Sus scrofa CMC1 – C-X9-C motif containing 1 [A0A4X1UIA0]

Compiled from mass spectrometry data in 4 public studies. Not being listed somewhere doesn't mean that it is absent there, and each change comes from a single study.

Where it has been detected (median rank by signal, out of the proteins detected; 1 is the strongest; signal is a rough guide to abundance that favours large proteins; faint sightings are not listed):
longissimus dorsi muscle — #3200 of 5100 (1 study)
pancreatic ductal organoids — #4200 of 8300 (1 study)
pancreas — #4200 of 6900 (1 study)

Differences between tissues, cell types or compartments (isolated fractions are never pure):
jejunum vs proximal colon — gastrointestinal mucus of adult pig — 1.3x lower (n=3)